Bacteroides thetaiotaomicron Acyltransferase family protein (BT_0260)

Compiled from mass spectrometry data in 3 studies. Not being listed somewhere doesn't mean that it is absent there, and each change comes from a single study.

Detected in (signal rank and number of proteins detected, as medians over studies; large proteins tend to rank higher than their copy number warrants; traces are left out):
* cultured cells — rank 1200 of 2100 (2 studies, 1200 to 1300)
* cultured cells (Bacteroides thetaiotaomicron with Agathobacter rectalis) — rank 1300 of 2000 (1 study)

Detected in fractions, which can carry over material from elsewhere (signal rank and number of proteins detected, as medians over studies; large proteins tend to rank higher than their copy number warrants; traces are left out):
* cultured cells, membranes — rank 330 of 3200 (1 study)